# PCI domain-containing protein (COPS7A), Felis catus

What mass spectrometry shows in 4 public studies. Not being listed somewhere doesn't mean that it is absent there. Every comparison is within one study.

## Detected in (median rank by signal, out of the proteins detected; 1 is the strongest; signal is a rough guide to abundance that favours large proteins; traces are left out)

- skeletal muscle — #480 of 2100 (1 study)
- brain — #550 of 1300 (1 study)
- renal cortex — #1500 of 2600 (1 study)
- oocytes — #1800 of 3200 (1 study)
- renal medulla — #1700 of 2400 (1 study)